## ZMO0964 – RND efflux system, outer membrane lipoprotein, NodT family in Zymomonas mobilis

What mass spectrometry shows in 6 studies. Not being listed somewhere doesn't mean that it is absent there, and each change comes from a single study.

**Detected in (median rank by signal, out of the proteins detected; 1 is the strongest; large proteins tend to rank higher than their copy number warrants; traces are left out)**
- cultured cells — rank 530 of 1500 (6 studies, 400 to 610)

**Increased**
- Zymomonas mobilis ZM4 cultures grown anaerobically | 0.1 M isobutanol vs untreated minimal medium | 1.8x (n=4)
- Zymomonas mobilis ZM4 cultures grown anaerobically | 0.15 M isobutanol vs untreated minimal medium | 2.1x (n=4)